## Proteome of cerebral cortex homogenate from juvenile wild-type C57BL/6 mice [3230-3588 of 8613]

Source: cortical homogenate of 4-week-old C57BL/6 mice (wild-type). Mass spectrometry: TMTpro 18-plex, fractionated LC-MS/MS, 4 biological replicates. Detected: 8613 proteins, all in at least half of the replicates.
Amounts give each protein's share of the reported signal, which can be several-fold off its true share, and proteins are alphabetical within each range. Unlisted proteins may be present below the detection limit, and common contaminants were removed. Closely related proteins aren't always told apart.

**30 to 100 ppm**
5031439G07Rik; Aatk; Abcg2; Abhd14b; Abraxas2; Acap3; Acbd3; Acox3; Akap1; Akap8.
Amigo1; Amt; Anapc2; Ankmy2; Ankrd28; Ano8; Anp32b; Apc2; Aqr; Arc.
Arhgap12; Arhgap33; Arhgef18; Armcx3; Arrb2; Ascc3; Asic1; Atp6ap1; Atp6v1f; Atp6v1g1.
Atpaf1; Atrnl1; Banf1; Bckdhb; Bltp3a; Bod1l; Bola2; Bpgm; Brinp2; Ca4.
Ccdc141; Ccdc43; Ccz1; Cdc23; Cdk11b; Cdk14; Cdk16; Champ1; Chd3; Cherp.
Chkb; Chmp1b1; Cisd3; Clcn3; Clip3; Clstn3; Cnbp; Cnot3; Cnpy3; Coa7.
Cope; Cops8; Coq6; Cox6a1; Cpm; Cpsf2; Cpsf7; Cpt2; Cst3; Cstf2.
Ctif; Cuedc2; Cutc; Cygb; Cyth3; Dars2; Dazap1; Dcaf8; Dctn6; Ddc.
Dennd5a; Denr; Dhrs4; Dnajb12; Dnajb6; Dnajc9; Dnal1; Dock11; Dpm1; Drp2.
Dus3l; Dyrk1a; Dzip3; Ears2; Eif2b3; Elp3; Emc7; Eml6; Enoph1; Ephb6.
Erh; Erlec1; Faf1; Fam177a1; Fbxl18; Fbxo2; Fbxo22; Fermt3; Fhl2; Fkbp2.
Fn3k; Fnta; Fxyd6; Gab1; Gabarapl2; Galnt2; Garem1; Gatad2b; Gc; Gfm2.
Ggct; Gipc1; Glmn; Glrx; Gm2a; Gnai1; Gng13; Golm2; Gpc5; Gpr162.
Gprasp1; Gria4; Grk6; Grn; Gsk3a; Gstm7; Gys1; H1-1; Hace1; Hars2.
Hdac11; Hm13; Hnmt; Iah1; Ift122; Igf1r; Iglon5; Il1rap; Inppl1; Ints3.
Irf2bp1; Isca2; Islr2; Itm2c; Jmy; Kazn; Kcna6; Kcnab1; Kcnj10; Kcnt1.
Kifc2; Kirrel3; Kyat3; Lamp1; Lima1; Lmcd1; Lpcat1; Lrfn4; Lrrfip2; Luc7l.
Macrod2; Map2k7; Map3k4; Mapk8; Mb21d2; Mdga1; Mesd; Metap1; Mical1; Mipep.
Mri1; Mroh1; Mrps23; Mrps35; Msra; Msto1; Mtfp1; Mtmr6; Mtnd1; Mtr.
Mtrex; Myl6b; Myo16; Naga; Nars2; Ncln; Ndufa3; Ndufaf7; Ndufc2; Necab1.
Nell2; Neto2; Nit2; Nme3; Nr3c1; Nrp2; Nub1; Nudt11/Nudt10; Nudt5; Nudt9.
Nup37; Nyap2; Ogfod1; Osbpl2; Osbpl9; Pafah1b2; Palmd; Pcbp3; Pcdhgc3; Pds5a.
Pdzd2; Pex14; Pfdn5; Phaf1; Phospho1; Pigt; Pik3ca; Plbd2; Pld3; Plrg1.
Plxna3; Pnkp; Pon2; Ppfia1; Ppp2r5b; Ppp4r4; Ppt1; Prpf31; Psmb2; Psme3ip1.
Ptbp1; Ptgds; Pygl; Rab15; Rab24; Rab27b; Rab8a; Rabgef1; Rbbp6; Rbm10.
Rbm3; Rcn1; Reep5; Rer1; Retreg2; Rilpl1; Ripor1; Rmnd1; Rpa1; Rpl19.
Rpl35a; Rpl38; Rps14; Rsf1; Rtkn; Rufy2; Rundc3a; Sap18; Sar1a; Scaper.
Scn8a; Sf3a2; Sfr1; Sh2b1; Sh2d5; Sh3bgrl2; Shisa9; Shtn1; Slc16a1; Slc2a13.
Slc9a6; Smap; Snrnp40; Snrpb2; Snx14; Snx25; Snx7; Sphk2; Srgap1; Stim2.
Stk25; Surf1; Svop; Swap70; Synj2bp; Syt5; Tacc2; Taco1; Tamm41; Tanc1.
Tango2; Tapt1; Tcp11l1; Tgfbrap1; Thyn1; Tiprl; Tm9sf4; Tmcc1; Tmed10; Tmed4.
Tmem11; Tmem126a; Tmem214; Tmsb10; Tmx1; Tnfrsf21; Tomm40l; Tph2; Tpp1; Trappc6b.
Trhde; Trmt10c; Tsc22d1; Tsr2; Ttl; Ttpal; Tuba8; Tubg1; Tubgcp3; Txnrd2.
Tyro3; Ubash3b; Ube2h; Ubfd1; Ubxn7; Ufsp2; Umps; Unc5c; Uqcc1; Urod.
Usp25; Uvrag; Vamp7; Vps26c; Vti1a; Vti1b; Wars2; Wbp2; Wdr26; Wdr59.
Wdr81; Wdr82; Xpr1; Zc3h14; Zfr2; Zmat2; Zpr1; Zw10; Zwint.